Proteins near an EYA4-APEX fusion versus cytosolic APEX in human HEK293 cells expressing the mu-opioid receptor (rows 1–440 of 881)

EYA4 is a protein phosphatase of the eyes absent family that also acts as a transcriptional co-activator with SIX homeodomain proteins, and this study identified it as a regulator of G protein signalling by the mu-opioid receptor. EYA4 was fused to the engineered peroxidase APEX2. When biotin-phenol and hydrogen peroxide are added, APEX2 tags proteins within roughly 20 nanometres with biotin, and the tagged proteins are then captured on streptavidin. Unfused APEX2 free in the cytosol serves as the reference for background labelling, and no ligand or toxin was added to either.

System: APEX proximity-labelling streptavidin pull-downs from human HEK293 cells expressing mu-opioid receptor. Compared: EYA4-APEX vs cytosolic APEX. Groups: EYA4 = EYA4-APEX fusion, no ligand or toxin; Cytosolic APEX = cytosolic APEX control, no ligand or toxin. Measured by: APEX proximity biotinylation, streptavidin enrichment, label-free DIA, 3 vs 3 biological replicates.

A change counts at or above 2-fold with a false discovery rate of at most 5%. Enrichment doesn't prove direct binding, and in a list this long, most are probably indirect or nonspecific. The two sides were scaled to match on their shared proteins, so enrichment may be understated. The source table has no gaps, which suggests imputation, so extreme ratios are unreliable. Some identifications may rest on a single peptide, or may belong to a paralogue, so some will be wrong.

Of 5288 proteins compared, 881 were enriched.

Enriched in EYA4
Gene	Fold	Replicates agreeing	q
EYA4	47×	3/3	0.0002
DLX1	42×	3/3	0.0002
MED28	42×	3/3	0.0002
RPL37	31×	3/3	0.02
SS18L1	27×	3/3	0.0002
SSBP2	27×	3/3	0.0002
KHDC4	27×	3/3	0.0003
ERH	27×	3/3	0.0002
EWSR1	26×	3/3	0.0002
SSBP3	25×	3/3	0.0002
DNMT3B	23×	3/3	0.0005
FUS	21×	3/3	0.0003
CCNE1	21×	3/3	0.0005
SS18	21×	3/3	0.0002
NUDT21	20×	3/3	0.0002
NACC2	20×	3/3	0.02
FUBP1	20×	3/3	0.0002
TCF3	19×	3/3	0.002
FBXO7	18×	3/3	0.0003
PQBP1	18×	3/3	0.0002
SMARCE1	17×	3/3	0.0002
ZNF787	17×	3/3	0.0007
SMARCC2	17×	3/3	0.0002
TSHZ3	17×	3/3	0.008
SNRPGP15/SNRPG	16×	3/3	0.03
DLX2	16×	3/3	0.001
ARID1A	15×	3/3	0.0002
CTNNBL1	15×	3/3	0.0002
ZBTB4	15×	3/3	0.001
SNRPA	15×	3/3	0.001
TBP/TBPL2	14×	3/3	0.0005
ATF1	14×	3/3	0.007
NUCKS1	14×	3/3	0.001
MED6	14×	3/3	0.03
MEIS3P1/MEIS1/MEIS2/…	14×	3/3	0.0006
TLE3	14×	3/3	0.0003
THRAP3	13×	3/3	0.0003
SF3B4	13×	3/3	0.0005
LSM8	13×	3/3	0.0005
CPSF7	13×	3/3	0.0002
CBLL1	13×	3/3	0.002
ZNF41	13×	3/3	0.006
PPIE	13×	3/3	0.006
CCNK	13×	3/3	0.0003
DDX42	13×	3/3	0.0002
MLLT6	12×	3/3	0.0002
SFPQ	12×	3/3	0.0005
KHDRBS1	12×	3/3	0.0002
RBM10	12×	3/3	0.0005
GATA6	12×	3/3	0.0002
YY1	12×	3/3	0.0005
ARID1B	12×	3/3	0.0002
AUTS2	12×	3/3	0.001
NFIX	11×	3/3	0.006
WBP11	11×	3/3	0.0005
HMGB3	11×	3/3	0.002
TAF15	11×	3/3	0.0002
HNRNPA2B1	11×	3/3	0.009
TFAP2A	11×	3/3	0.001
ATN1	11×	3/3	0.0003
HNRNPUL1	11×	3/3	0.0009
SMARCA4	11×	3/3	0.0002
SRRT	11×	3/3	0.0004
SIX5	11×	3/3	0.001
PRCC	11×	3/3	0.007
RAD1	11×	3/3	0.04
SMARCC1	11×	3/3	0.0002
CPSF6	11×	3/3	0.0003
ANP32E	10×	3/3	0.002
HNRNPA1	10×	3/3	0.003
SUPT5H	10×	3/3	0.0002
MRGBP	9.8×	3/3	0.02
PBX3	9.6×	3/3	0.001
BCL7A	9.6×	3/3	0.0004
ATXN1L	9.5×	3/3	0.0007
ZCCHC7	9.4×	3/3	0.01
ERCC4	9.4×	3/3	0.009
MRPL42	9.4×	3/3	0.003
TEAD1/TEAD4/TEAD3	9.2×	3/3	0.02
FOXP1	9.2×	3/3	0.0004
MED15	9.1×	3/3	0.002
CCAR1	9.1×	3/3	0.0005
ZNF160	9×	3/3	0.01
TLE1	9×	3/3	0.0005
HNRNPD	8.8×	3/3	0.003
GPALPP1	8.8×	3/3	0.04
PRDM10	8.8×	3/3	0.001
YLPM1	8.7×	3/3	0.0005
SMARCB1	8.6×	3/3	0.0002
MED22	8.6×	3/3	0.03
RBM26	8.6×	3/3	0.0005
CREBBP	8.5×	3/3	0.0007
SSBP4	8.5×	3/3	0.001
METTL14	8.5×	3/3	0.001
API5	8.5×	3/3	0.0005
JUNB	8.5×	3/3	0.0004
SMARCA2	8.5×	3/3	0.0005
KHDRBS3	8.4×	3/3	0.0004
ZC3H4	8.4×	3/3	0.0005
RBMX	8.3×	3/3	0.03
CACUL1	8.3×	3/3	0.008
DRAP1	8.3×	3/3	0.0005
PBRM1	8.1×	3/3	0.0003
PYGO1	8.1×	3/3	0.002
FAM76B	8.1×	3/3	0.003
CDC5L	8.1×	3/3	0.001
SMARCD1	8.1×	3/3	0.0005
PITX2	8.1×	3/3	0.006
ZNF460	8×	3/3	0.007
ZMIZ1	7.9×	3/3	0.0007
SF3B2	7.8×	3/3	0.0003
RMI2	7.8×	3/3	0.02
LDB1	7.8×	3/3	0.0008
MRPL20	7.8×	3/3	0.004
SUPT20H	7.8×	3/3	0.006
BCLAF1	7.8×	3/3	0.0005
SNRPE	7.8×	3/3	0.004
TCEAL5/TCEAL3	7.8×	3/3	0.03
EP300	7.7×	3/3	0.0005
HMGB1	7.7×	3/3	0.002
ZNF768	7.6×	3/3	0.005
CDKN2AIPNL	7.5×	3/3	0.003
SNRNP70	7.5×	3/3	0.0007
ESS2	7.5×	3/3	0.004
ANP32A	7.4×	3/3	0.001
HNRNPAB	7.4×	3/3	0.02
C5orf22	7.3×	3/3	0.001
BCAS2	7.3×	3/3	0.001
PSPC1	7.3×	3/3	0.0008
SF3A1	7.3×	3/3	0.001
PABPN1	7.3×	3/3	0.0005
IK	7.2×	3/3	0.0005
CFDP1	7.2×	3/3	0.001
E2F3	7.2×	3/3	0.002
GPS2	7.1×	3/3	0.0002
ZNF462	7×	3/3	0.0006
NKX2-5	7×	3/3	0.005
HSF1/HSF2	7×	3/3	0.03
LIN9	6.9×	3/3	0.002
SART3	6.9×	3/3	0.0005
DNAJC8	6.9×	3/3	0.002
DPF2	6.9×	3/3	0.0009
HOXB9	6.8×	3/3	0.006
SNRPD3	6.8×	3/3	0.01
NFIB	6.8×	3/3	0.001
SART1	6.7×	3/3	0.0005
EYA3	6.7×	3/3	0.002
FIP1L1	6.7×	3/3	0.0005
ZNF207	6.7×	3/3	0.0005
SNRNP35	6.7×	3/3	0.01
SMARCD2	6.6×	3/3	0.0005
RBM14	6.6×	3/3	0.0005
MRPS31	6.6×	3/3	0.001
RBM27	6.6×	3/3	0.0007
TPR	6.5×	3/3	0.0003
NCOR1	6.5×	3/3	0.0006
ZRANB2	6.5×	3/3	0.002
NCOA5	6.5×	3/3	0.001
NCBP3	6.4×	3/3	0.001
JUN	6.4×	3/3	0.002
SFSWAP	6.4×	3/3	0.0002
MED25	6.4×	3/3	0.002
BRD4	6.4×	3/3	0.001
MAZ	6.4×	3/3	0.03
NDUFA6	6.3×	3/3	0.03
ZNF746	6.3×	3/3	0.001
HNRNPA3	6.2×	3/3	0.01
SIX4	6.2×	3/3	0.002
RFX1	6.2×	3/3	0.0005
SNW1	6.2×	3/3	0.03
ASH2L	6.1×	3/3	0.0005
HNRNPL	6.1×	3/3	0.007
ZMIZ2	6.1×	3/3	0.01
TCEA1	6.1×	3/3	0.0005
HOXD11	6.1×	3/3	0.003
PRKACB	6.1×	3/3	0.007
SOBP	6.1×	3/3	0.001
HNRNPR	6.1×	3/3	0.02
WDR5	6×	3/3	0.0005
LMO4	6×	3/3	0.03
WDR33	6×	3/3	0.0008
ETV3	6×	3/3	0.02
HNRNPDL	6×	3/3	0.005
MRPS9	6×	3/3	0.002
PNISR	6×	3/3	0.002
RPA1	5.9×	3/3	0.01
JUND	5.9×	3/3	0.001
CYSTM1	5.9×	3/3	0.008
RBM45	5.9×	3/3	0.006
QKI	5.9×	3/3	0.002
ALDH1A2	5.9×	3/3	0.02
SNRNP40	5.9×	3/3	0.007
KMT2B	5.9×	3/3	0.01
SP3	5.9×	3/3	0.002
PAXBP1	5.9×	3/3	0.0005
MRPS10	5.9×	3/3	0.006
MRPL49	5.8×	3/3	0.0004
GTF2F2	5.8×	3/3	0.001
MATR3	5.8×	3/3	0.0005
MBNL1	5.8×	3/3	0.002
MRPL50	5.8×	3/3	0.005
TRPS1	5.8×	3/3	0.0005
PYGO2	5.8×	3/3	0.01
ISL1/ISL2	5.7×	3/3	0.02
PRR12	5.7×	3/3	0.0005
RBM5	5.7×	3/3	0.0009
TSPO	5.7×	3/3	0.003
ZGPAT	5.7×	3/3	0.003
FBRS	5.7×	3/3	0.002
RBMXL1	5.7×	3/3	0.006
EAPP	5.7×	3/3	0.004
STRBP	5.6×	3/3	0.001
PTCD3	5.6×	3/3	0.002
RCC1L	5.6×	3/3	0.05
SF3A3	5.6×	3/3	0.001
RERE	5.6×	3/3	0.004
SLC30A9	5.6×	3/3	0.02
FOXC2	5.6×	3/3	0.004
RBM17	5.6×	3/3	0.001
CENPI	5.6×	3/3	0.002
HMG20A	5.5×	3/3	0.003
MRPL45	5.5×	3/3	0.01
RARRES1	5.5×	3/3	0.007
ZBTB1	5.5×	3/3	0.001
PPP4R3A	5.5×	3/3	0.0005
MRPL43	5.4×	3/3	0.0009
CDK13	5.4×	3/3	0.0009
CD2BP2	5.4×	3/3	0.0005
RBM6	5.4×	3/3	0.0005
CDK12	5.4×	3/3	0.0007
SCAF4	5.4×	3/3	0.0007
YJU2	5.4×	3/3	0.002
METTL3	5.4×	3/3	0.01
SNRPF	5.4×	3/3	0.008
MRPL17	5.4×	3/3	0.003
IRF2BP2	5.3×	3/3	0.002
SF3B1	5.3×	3/3	0.0005
CPSF2	5.3×	3/3	0.003
ZMYM3	5.3×	3/3	0.0006
CPSF1	5.2×	3/3	0.0008
MED12	5.2×	3/3	0.001
PRPF19	5.2×	3/3	0.009
MAML1	5.2×	3/3	0.001
HMGB2	5.2×	3/3	0.02
PLRG1	5.2×	3/3	0.001
ACTL6A	5.2×	3/3	0.0005
RBM12	5.2×	3/3	0.001
FOSB	5.1×	3/3	0.005
TOX4	5.1×	3/3	0.002
SMARCD3	5.1×	3/3	0.0006
ALYREF	5.1×	3/3	0.002
PIMREG	5.1×	3/3	0.005
MRPS35	5×	3/3	0.003
SUPT6H	5×	3/3	0.001
MRPL21	5×	3/3	0.01
HNRNPK	5×	3/3	0.001
SNRPD2	5×	3/3	0.002
SUPT4H1	5×	3/3	0.01
ZIC2	5×	3/3	0.01
EBF3	5×	3/3	0.01
RBBP6	5×	3/3	0.002
ZNF503	5×	3/3	0.0006
RPA2	5×	3/3	0.003
GADD45GIP1	5×	3/3	0.0006
FOXJ2	5×	3/3	0.008
RPRD1B	4.9×	3/3	0.001
SRRM2	4.9×	3/3	0.0008
ING1	4.9×	3/3	0.002
BRMS1L	4.9×	3/3	0.001
TRIM24	4.9×	3/3	0.0009
SF1	4.9×	3/3	0.0007
WDHD1	4.8×	3/3	0.0005
FOXD2	4.8×	3/3	0.02
ZFR	4.8×	3/3	0.0007
PPP1R8	4.8×	3/3	0.001
TNRC18	4.8×	3/3	0.002
MSANTD2	4.8×	3/3	0.007
SNRPD1	4.8×	3/3	0.005
ILF3	4.7×	3/3	0.03
SAP130	4.7×	3/3	0.05
TRIM28	4.7×	3/3	0.001
DDX17	4.7×	3/3	0.001
NCOA3	4.7×	3/3	0.0008
NCOR2	4.7×	3/3	0.001
IWS1	4.7×	3/3	0.001
BCL9L	4.7×	3/3	0.002
FLI1	4.7×	3/3	0.002
CHD7	4.7×	3/3	0.001
RBM4	4.7×	3/3	0.001
CCDC12	4.7×	3/3	0.02
PBX2	4.7×	3/3	0.002
NFIA	4.7×	3/3	0.002
DDX23	4.6×	3/3	0.001
RBBP5	4.6×	3/3	0.006
ZNF24	4.6×	3/3	0.05
LEF1	4.6×	3/3	0.008
RBM22	4.6×	3/3	0.004
VIRMA	4.6×	3/3	0.002
ZCCHC17	4.6×	3/3	0.002
ZC3H14	4.6×	3/3	0.0009
RSRC2	4.6×	3/3	0.001
SRSF8	4.6×	3/3	0.001
DDX5	4.6×	3/3	0.001
LINC02872	4.6×	3/3	0.02
FBXO11	4.6×	3/3	0.006
RUNX1	4.6×	3/3	0.002
MRPS30	4.6×	3/3	0.004
EXOSC7	4.5×	3/3	0.02
ATF7IP	4.5×	3/3	0.001
TLK1	4.5×	3/3	0.002
SF3B5	4.5×	3/3	0.001
CHTOP	4.5×	3/3	0.009
TCERG1	4.5×	3/3	0.0006
MRPL4	4.5×	3/3	0.004
GSE1	4.5×	3/3	0.003
BRD2	4.5×	3/3	0.002
ZNF609	4.5×	3/3	0.002
SP1	4.5×	3/3	0.004
ZNF608	4.5×	3/3	0.002
ADNP	4.4×	3/3	0.0008
DAP3	4.4×	3/3	0.002
ZNF703	4.4×	3/3	0.004
RAD18	4.4×	3/3	0.002
RPRD2	4.4×	3/3	0.001
SRSF1	4.4×	3/3	0.02
MAML3	4.4×	3/3	0.02
FBXL17	4.4×	3/3	0.02
ZNF281	4.4×	3/3	0.002
TLE5	4.4×	3/3	0.002
TSSC4	4.4×	3/3	0.01
FOXJ3	4.4×	3/3	0.004
SIX1	4.4×	3/3	0.001
HOXC13	4.4×	3/3	0.006
KDM1B	4.4×	3/3	0.009
BUD13	4.4×	3/3	0.001
MRPL44	4.4×	3/3	0.01
MRPL47	4.4×	3/3	0.002
PPIL4	4.3×	3/3	0.0009
HOXB6	4.3×	3/3	0.03
RREB1	4.3×	3/3	0.02
ZNF639	4.3×	3/3	0.05
PRPF8	4.3×	3/3	0.009
TKT	4.3×	3/3	0.001
SATB1	4.3×	3/3	0.007
MRPL30	4.3×	3/3	0.01
U2SURP	4.3×	3/3	0.0005
SRSF2	4.3×	3/3	0.01
SCAF8	4.3×	3/3	0.002
TADA3	4.3×	3/3	0.005
CDC40	4.3×	3/3	0.03
PUF60	4.3×	3/3	0.005
BRD7	4.2×	3/3	0.0009
HIC2	4.2×	3/3	0.003
SRRM1	4.2×	3/3	0.004
ZFPM2	4.2×	3/3	0.009
LEO1	4.2×	3/3	0.002
BCOR	4.2×	3/3	0.0007
SYMPK	4.2×	3/3	0.001
CWC22	4.2×	3/3	0.01
HNRNPH3	4.1×	3/3	0.003
NCOA6	4.1×	3/3	0.02
HNRNPH1	4.1×	3/3	0.002
PHF10	4.1×	3/3	0.001
ZMYM4	4.1×	3/3	0.0008
TOPORS	4.1×	3/3	0.02
CCNL2	4.1×	3/3	0.02
SOX21	4.1×	3/3	0.02
RSRC1	4.1×	3/3	0.03
HNRNPH2	4.1×	3/3	0.002
NELFA	4.1×	3/3	0.008
RAVER1	4×	3/3	0.001
DNTTIP1	4×	3/3	0.05
RNF20	4×	3/3	0.001
HNRNPU	4×	3/3	0.002
NIPBL	4×	3/3	0.001
MRPL28	4×	3/3	0.005
TRA2B	4×	3/3	0.02
THOC6	4×	3/3	0.006
MRPL9	4×	3/3	0.004
USP42	4×	3/3	0.002
KLF3	4×	3/3	0.007
MRPL38	4×	3/3	0.001
HIRIP3	4×	3/3	0.002
KHSRP	3.9×	3/3	0.001
FOXP4	3.9×	3/3	0.007
FAM98B	3.9×	3/3	0.001
TCF20	3.9×	3/3	0.001
TP73	3.9×	3/3	0.002
ZEB2	3.9×	3/3	0.02
CREB1	3.9×	3/3	0.002
SF3A2	3.9×	3/3	0.001
LSM6	3.9×	3/3	0.003
SRSF4	3.9×	3/3	0.006
PNN	3.9×	3/3	0.0008
CHERP	3.9×	3/3	0.001
ZHX1	3.9×	3/3	0.05
RBM12B	3.9×	3/3	0.003
RBM4B	3.9×	3/3	0.0008
PHF14	3.9×	3/3	0.0006
SUPT7L	3.9×	3/3	0.002
DBR1	3.8×	3/3	0.02
GATAD2A	3.8×	3/3	0.001
HNRNPF	3.8×	3/3	0.002
ZC3H13	3.8×	3/3	0.0008
POLR2H	3.8×	3/3	0.002
ARID2	3.8×	3/3	0.0006
RNF40	3.8×	3/3	0.001
CDC73	3.8×	3/3	0.002
PSME3	3.8×	3/3	0.0008
CELF2	3.8×	3/3	0.005
ZEB1	3.8×	3/3	0.002
SUDS3	3.7×	3/3	0.002
MRPL32	3.7×	3/3	0.005
MED1	3.7×	3/3	0.002
SETD1A	3.7×	3/3	0.002
MORF4L1	3.7×	3/3	0.01
FOXC1	3.7×	3/3	0.0005
GTF2I	3.7×	3/3	0.002
MCM9	3.7×	3/3	0.01
AKAP8L	3.7×	3/3	0.0006
KMT2C	3.7×	3/3	0.001
PRPF40A	3.7×	3/3	0.001
TRA2A	3.7×	3/3	0.02
PPHLN1	3.7×	3/3	0.008
TCF7L2	3.7×	3/3	0.004
CLASRP	3.7×	3/3	0.01
BAZ2A	3.7×	3/3	0.001
MLLT1	3.7×	3/3	0.006
EMC3	3.7×	3/3	0.02
HNRNPUL2	3.6×	3/3	0.001
XRCC1	3.6×	3/3	0.006
C9orf78	3.6×	3/3	0.01
CPSF4	3.6×	3/3	0.002
WRNIP1	3.6×	3/3	0.002
NKTR	3.6×	3/3	0.002
CSTF3	3.6×	3/3	0.005
RBM25	3.6×	3/3	0.002
PPIL1	3.6×	3/3	0.02
ZFHX4	3.6×	3/3	0.002
SON	3.6×	3/3	0.01

Most of the strongest enrichments are nuclear proteins: transcription factors such as DLX1, DLX2, TCF3 and TSHZ3, SWI/SNF chromatin-remodelling subunits (SS18, SMARCE1, SMARCC2, ARID1A), and the FET-family RNA-binding proteins EWSR1 and FUS. This fits the known nuclear, transcriptional role of EYA4. Proximity labelling reports neighbours rather than direct binding partners, and because the reference enzyme stays in the cytosol, part of the enrichment reflects nuclear location as such.